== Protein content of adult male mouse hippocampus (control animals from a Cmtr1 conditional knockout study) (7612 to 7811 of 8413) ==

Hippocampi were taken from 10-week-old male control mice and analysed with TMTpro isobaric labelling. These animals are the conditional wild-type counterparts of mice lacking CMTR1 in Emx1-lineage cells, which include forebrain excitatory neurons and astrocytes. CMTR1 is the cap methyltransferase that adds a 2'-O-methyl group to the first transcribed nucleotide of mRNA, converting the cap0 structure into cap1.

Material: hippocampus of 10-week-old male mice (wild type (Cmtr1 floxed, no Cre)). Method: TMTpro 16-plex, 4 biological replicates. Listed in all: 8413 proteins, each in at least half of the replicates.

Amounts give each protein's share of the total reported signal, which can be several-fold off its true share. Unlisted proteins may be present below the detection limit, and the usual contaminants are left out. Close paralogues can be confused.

Rank,Gene,Accession,Name,Abundance (ppm)
7612,Pot1b,Q3TNS5,Protection of telomeres protein 1,3.4
7613,Nsmaf,O35242,Protein FAN,3.4
7614,Baz2a,Q91YE5,Bromodomain adjacent to zinc finger domain protein 2A,3.4
7615,Cggbp1,Q8BHG9,CGG triplet repeat-binding protein 1,3.4
7616,Slc9a3,G3X939,Sodium/hydrogen exchanger 3,3.4
7617,Shpk,Q9D5J6,Sedoheptulokinase,3.4
7618,Aatf,Q9JKX4,Protein AATF,3.4
7619,Arsg,Q3TYD4,Arylsulfatase G,3.4
7620,Fam168a,Q8BGZ2,Protein FAM168A,3.4
7621,Cacna1d,Q99246,Voltage-dependent L-type calcium channel subunit alpha-1D,3.4
7622,Cep120,Q7TSG1,Centrosomal protein of 120 kDa,3.4
7623,Enho,Q8K1D8,Adropin,3.4
7624,Trex1,Q91XB0,Three-prime repair exonuclease 1,3.4
7625,Slc38a10,J3QNE8,Putative sodium-coupled neutral amino acid transporter 10,3.4
7626,Pard6b,Q9JK83,Partitioning defective 6 homolog beta,3.4
7627,Ccnl1,Q52KE7,Cyclin-L1,3.4
7628,Rnf130,A0A571BES6,E3 ubiquitin-protein ligase RNF130,3.3
7629,Mindy3,D6REU0,Ubiquitin carboxyl-terminal hydrolase MINDY,3.3
7630,Slc25a29,Q8BL03,Mitochondrial basic amino acids transporter,3.3
7631,Ypel5,P62700,Protein yippee-like 5,3.3
7632,Plscr4,P58196,Phospholipid scramblase 4,3.3
7633,Asb13,Q8VBX0,Ankyrin repeat and SOCS box protein 13,3.3
7634,Pibf1,E9Q6K3,Progesterone immunomodulatory-binding factor 1,3.3
7635,Senp2,Q91ZX6,Sentrin-specific protease 2,3.3
7636,Ryr1,E9PZQ0,Ryanodine receptor 1,3.3
7637,Nol8,Q3UHX0,Nucleolar protein 8,3.3
7638,Ric3,D3YTZ9,Protein RIC-3,3.3
7639,Ltbp4,D3Z598,Latent-transforming growth factor beta-binding protein 4,3.3
7640,Golt1b,Q9CR60,Vesicle transport protein GOT1B,3.3
7641,Smc6,Q924W5,Structural maintenance of chromosomes protein 6,3.3
7642,Cbr2,P08074,Carbonyl reductase [NADPH] 2,3.3
7643,Akirin2,B1AXD8,Akirin-2,3.3
7644,Kcnk1,A0A1D5RMH2,Potassium channel subfamily K member,3.3
7645,Galnt13,Q8CF93,Polypeptide N-acetylgalactosaminyltransferase 13,3.3
7646,Iffo1,Q8BXL9,Non-homologous end joining factor IFFO1,3.3
7647,Ubiad1,Q9DC60,UbiA prenyltransferase domain-containing protein 1,3.3
7648,Kdm1b,Q8CIG3,Lysine-specific histone demethylase 1B,3.3
7649,Ankrd13b,Q5F259,Ankyrin repeat domain-containing protein 13B,3.3
7650,Rac2,Q05144,Ras-related C3 botulinum toxin substrate 2,3.3
7651,Mysm1,Q69Z66,Deubiquitinase MYSM1,3.3
7652,Gng11,P61953,Guanine nucleotide-binding protein G(I)/G(S)/G(O) subunit gamma-11,3.3
7653,Ino80,Q6ZPV2,Chromatin-remodeling ATPase INO80,3.3
7654,Marchf6,Q6ZQ89,E3 ubiquitin-protein ligase MARCHF6,3.3
7655,Sema4g,Q9WUH7,Semaphorin-4G,3.3
7656,Mea1,A0A3B2WB12,Male-enhanced antigen 1,3.3
7657,Abcb11,J3QNY6,Bile salt export pump,3.3
7658,Tafa1,Q7TPG8,Chemokine-like protein TAFA-1,3.2
7659,Kdm4c,Q8VCD7,Lysine-specific demethylase 4C,3.2
7660,Klhl4,B1AZR0,Kelch-like 4,3.2
7661,Ubtd1,Q91WB7,Ubiquitin domain-containing protein 1,3.2
7662,Neu4,Q8BZL1,Sialidase-4,3.2
7663,Rnf150,Q5DTZ6,RING finger protein 150,3.2
7664,Kat5,A0A494BAP7,Histone acetyltransferase,3.2
7665,Grik4,Q8BMF5,"Glutamate receptor ionotropic, kainate 4",3.2
7666,Kcnn3,P58391,Small conductance calcium-activated potassium channel protein 3,3.2
7667,Mrps14,D3Z2K2,"28S ribosomal protein S14, mitochondrial",3.2
7668,Mapda,Q80SY6,N6-Methyl-AMP deaminase,3.2
7669,Zbtb33,Q8BN78,Transcriptional regulator Kaiso,3.2
7670,Ttc28,Q80XJ3,Tetratricopeptide repeat protein 28,3.2
7671,Pde7a,P70453,"High affinity 3',5'-cyclic-AMP phosphodiesterase 7A",3.2
7672,Trhr,P21761,Thyrotropin-releasing hormone receptor,3.2
7673,Uck2,Q99PM9,Uridine-cytidine kinase 2,3.2
7674,Tsen2,Q6P7W5,tRNA-splicing endonuclease subunit Sen2,3.2
7675,Map3k9,Q3U1V8,Mitogen-activated protein kinase kinase kinase 9,3.2
7676,Nsd1,E9QAE4,"Histone-lysine N-methyltransferase, H3 lysine-36-specific",3.2
7677,Grin2d,Q03391,"Glutamate receptor ionotropic, NMDA 2D",3.2
7678,Gm42517,A0A1Y7VLQ2,Predicted gene 42517,3.2
7679,Pou2f1,F8VQL7,POU domain protein,3.2
7680,Ankrd50,F7BE84,Ankyrin repeat domain 50,3.2
7681,Prorsd1,Q9D820,Prolyl-tRNA synthetase associated domain-containing protein 1,3.2
7682,Mmp16,Q9WTR0,Matrix metalloproteinase-16,3.2
7683,Sumf2,Q8BPG6,Inactive C-alpha-formylglycine-generating enzyme 2,3.2
7684,Stat5a,P42230,Signal transducer and activator of transcription 5A,3.2
7685,Rnf126,Q91YL2,E3 ubiquitin-protein ligase RNF126,3.2
7686,Znf277,E9Q6D6,Zinc finger protein 277,3.1
7687,Pdcd2l,Q8C5N5,Programmed cell death protein 2-like,3.1
7688,Klhdc3,A0A3B2WB53,Kelch domain-containing protein 3,3.1
7689,Bfar,Q8R079,Bifunctional apoptosis regulator,3.1
7690,Tent4a,Q6PB75,Terminal nucleotidyltransferase 4A,3.1
7691,Siae,P70665,Sialate O-acetylesterase,3.1
7692,Foxg1,Q60987,Forkhead box protein G1,3.1
7693,Xylt1,F8VPK6,Peptide O-xylosyltransferase 1,3.1
7694,Ppp1r18,Q8BQ30,Phostensin,3.1
7695,Casd1,Q7TN73,N-acetylneuraminate (7)9-O-acetyltransferase,3.1
7696,Ifnar2,O35664,Interferon alpha/beta receptor 2,3.1
7697,Zc3h12c,Q5DTV4,Probable ribonuclease ZC3H12C,3.1
7698,Slc29a2,Q61672,Equilibrative nucleoside transporter 2,3.1
7699,Nipa1,Q8BHK1,Magnesium transporter NIPA1,3.1
7700,Azgp1,Q64726,Zinc-alpha-2-glycoprotein,3.1
7701,Ugt8,Q64676,2-hydroxyacylsphingosine 1-beta-galactosyltransferase,3.1
7702,Efcab14,A2A8T9,EF-hand calcium-binding domain-containing protein 14,3.1
7703,Zfp62,J3JS23,Zinc finger protein 62,3.1
7704,Rnaset2b,A0A338P7E3,Ribonuclease T2-B,3.1
7705,Eng,Q63961,Endoglin,3.1
7706,Tbl3,Q8C4J7,Transducin beta-like protein 3,3.1
7707,Trmt11,E9QKG3,tRNA (guanine(10)-N2)-methyltransferase homolog,3.1
7708,Slu7,Q8BHJ9,Pre-mRNA-splicing factor SLU7,3.1
7709,Jund,P15066,Transcription factor JunD,3.1
7710,Slc25a26,Q5U680,Mitochondrial S-adenosylmethionine carrier protein,3.1
7711,Lipa,Q9Z0M5,Lysosomal acid lipase/cholesteryl ester hydrolase,3.1
7712,Riox2,Q8CD15,Ribosomal oxygenase 2,3.1
7713,Nhp2,Q9CRB2,H/ACA ribonucleoprotein complex subunit 2,3.1
7714,Znf654,Q9DAU9,Zinc finger protein 654,3
7715,Mettl22,Q8R1C6,Methyltransferase-like protein 22,3
7716,Ring1,O35730,E3 ubiquitin-protein ligase RING1,3
7717,Dnhd1,D3Z2X2,Dynein heavy chain domain-containing protein 1,3
7718,Col1a1,P11087,Collagen alpha-1(I) chain,3
7719,Sugct,Q7TNE1,Succinyl-CoA:glutarate CoA-transferase,3
7720,Cep290,Q6A078,Centrosomal protein of 290 kDa,3
7721,Crim1,Q9JLL0,Cysteine-rich motor neuron 1 protein,3
7722,Dusp10,Q9ESS0,Dual specificity protein phosphatase 10,3
7723,Naaladl2,A0A0N4SUJ3,N-acetylated alpha-linked acidic dipeptidase-like 2,3
7724,Gmip,Q6PGG2,GEM-interacting protein,3
7725,Asb6,Q91ZU1,Ankyrin repeat and SOCS box protein 6,3
7726,Exoc3l4,A0A0R4J0W9,Exocyst complex component 3-like protein 4,3
7727,Serpinf2,Q61247,Alpha-2-antiplasmin,3
7728,Vstm2b,Q9JME9,V-set and transmembrane domain-containing protein 2B,3
7729,Rnf34,Q99KR6,E3 ubiquitin-protein ligase RNF34,3
7730,Rps6ka6,E9QK39,Ribosomal protein S6 kinase,3
7731,Spcs1,A0A2I3BRW0,Microsomal signal peptidase 12 kDa subunit,3
7732,Mpv17l2,Q8VIK2,Mpv17-like protein 2,3
7733,Ints8,Q80V86,Integrator complex subunit 8,3
7734,Usp54,Q8BL06,Ubiquitin carboxyl-terminal hydrolase 54,3
7735,Nanos1,Q80WY3,Nanos homolog 1,3
7736,Coch,Q62507,Cochlin,3
7737,Lipt1,Q8VCM4,"Lipoyl amidotransferase LIPT1, mitochondrial",3
7738,Isg20l2,A0A0R4J0R3,Interferon-stimulated 20 kDa exonuclease-like 2,3
7739,Adck2,A0A0R4J1X6,Uncharacterized aarF domain-containing protein kinase 2,3
7740,Heca,Q3V1N5,"Hdc homolog, cell cycle regulator",3
7741,Tmem200a,Q8C817,Transmembrane protein 200A,3
7742,Gm17067,E9Q6S4,Predicted gene 17067,2.9
7743,St6galnac5,Q6GTI0,"Alpha-N-acetylgalactosaminide alpha-2,6-sialyltransferase 5",2.9
7744,Edem3,A0A087WQK5,"alpha-1,2-Mannosidase",2.9
7745,Sema5b,Q60519,Semaphorin-5B,2.9
7746,Zmiz1,Q6P1E1,Zinc finger MIZ domain-containing protein 1,2.9
7747,Tmem132d,Q76HP3,Transmembrane protein 132D,2.9
7748,Tmem41b,Q8K1A5,Transmembrane protein 41B,2.9
7749,Megf10,Q6DIB5,Multiple epidermal growth factor-like domains protein 10,2.9
7750,H6pd,Q8CFX1,GDH/6PGL endoplasmic bifunctional protein,2.9
7751,Kmt2a,P55200,Histone-lysine N-methyltransferase 2A,2.9
7752,Bnip2,G5E8U9,BCL2/adenovirus E1B 19 kDa protein-interacting protein 2,2.9
7753,Cept1,A0A0A6YXR0,Choline/ethanolaminephosphotransferase 1,2.9
7754,Tmem63a,Q91YT8,Mechanosensitive cation channel TMEM63A,2.9
7755,Smco3,Q8BQM7,Single-pass membrane and coiled-coil domain-containing protein 3,2.9
7756,Kcmf1,Q80UY2,E3 ubiquitin-protein ligase KCMF1,2.9
7757,Slc6a5,B2RQX9,Transporter,2.9
7758,Znf346,Q9R0B7,Zinc finger protein 346,2.9
7759,Jun,P05627,Transcription factor Jun,2.9
7760,Dynlt1a,A0A338P7B7,Dynein light chain Tctex-type 1A,2.9
7761,Nrg3,O35181,"Pro-neuregulin-3, membrane-bound isoform",2.9
7762,Cdc42ep1,Q91W92,Cdc42 effector protein 1,2.9
7763,Tmem127,G3UXI2,Transmembrane protein 127,2.9
7764,Ptov1,Q91VU8,Prostate tumor-overexpressed gene 1 protein homolog,2.8
7765,Klhl12,Q8BZM0,Kelch-like protein 12,2.8
7766,Zfand6,Q9DCH6,AN1-type zinc finger protein 6,2.8
7767,Mtg1,Q8R2R6,Mitochondrial ribosome-associated GTPase 1,2.8
7768,Shc2,Q8BMC3,SHC-transforming protein 2,2.8
7769,Anks6,E9PUD3,Ankyrin repeat and SAM domain-containing protein 6,2.8
7770,Dpp4,P28843,Dipeptidyl peptidase 4,2.8
7771,Fam20a,Q8CID3,Pseudokinase FAM20A,2.8
7772,Flt3,Q00342,Receptor-type tyrosine-protein kinase FLT3,2.8
7773,Tmem256,Q5F285,Transmembrane protein 256,2.8
7774,Zfp947,Q8BIQ6,"Predicted gene, EG210853",2.8
7775,Spock3,Q8BKV0,Testican-3,2.8
7776,Rce1,A0A286YDK5,CAAX prenyl protease 2,2.8
7777,Vill,Q91YD6,Villin-like protein,2.8
7778,Rnf220,Q9D4L6,E3 ubiquitin-protein ligase Rnf220,2.8
7779,Kdm3a,Q6PCM1,Lysine-specific demethylase 3A,2.8
7780,Rhoc,Q62159,Rho-related GTP-binding protein RhoC,2.8
7781,Rpp40,G3UYU5,Ribonuclease P protein subunit p40,2.8
7782,Exosc3,Q7TQK4,Exosome complex component RRP40,2.8
7783,Zfp871,G5E905,Zinc finger protein 871,2.8
7784,Cntnap3,E9PY62,Contactin-associated protein-like 3,2.8
7785,Chrd,Q9Z0E2,Chordin,2.8
7786,Fam76b,Q80XP8,Protein FAM76B,2.8
7787,Dusp6,Q9DBB1,Dual specificity protein phosphatase 6,2.8
7788,Slc35a1,Q61420,CMP-sialic acid transporter,2.8
7789,Neurl1b,Q0MW30,E3 ubiquitin-protein ligase NEURL1B,2.8
7790,Amn1,B8JKU8,Protein AMN1 homolog,2.8
7791,Ssh1,Q76I79,Protein phosphatase Slingshot homolog 1,2.8
7792,Epn3,Q91W69,Epsin-3,2.8
7793,Chpt1,Q8C025,Cholinephosphotransferase 1,2.8
7794,Whr1,Q9JHN8,Winged helix repair factor 1,2.7
7795,Nfkbib,Q60778,NF-kappa-B inhibitor beta,2.7
7796,Drosha,Q5HZJ0,Ribonuclease 3,2.7
7797,Tbpl1,P62340,TATA box-binding protein-like 1,2.7
7798,Rassf8,Q8CJ96,Ras association domain-containing protein 8,2.7
7799,Adgre1,Q61549,Adhesion G protein-coupled receptor E1,2.7
7800,Slain2,Q8CI08,SLAIN motif-containing protein 2,2.7
7801,Ak6,A0A087WRI5,Adenylate kinase isoenzyme 6,2.7
7802,Rpe,Q8VEE0,Ribulose-phosphate 3-epimerase,2.7
7803,Znf609,Q8BZ47,Zinc finger protein 609,2.7
7804,Gsg1l,D3Z7H4,Germ cell-specific gene 1-like protein,2.7
7805,Mgat2,Q921V5,"Alpha-1,6-mannosyl-glycoprotein 2-beta-N-acetylglucosaminyltransferase",2.7
7806,Ift88,Q61371,Intraflagellar transport protein 88 homolog,2.7
7807,Slc11a2,P49282,Natural resistance-associated macrophage protein 2,2.7
7808,Znf536,Q8K083,Zinc finger protein 536,2.7
7809,Gcfc2,Q8BKT3,Intron Large complex component GCFC2,2.7
7810,Orai3,Q6P8G8,Protein orai-3,2.7
7811,Abracl,A0A1W2P7X0,ABRA C-terminal-like protein,2.7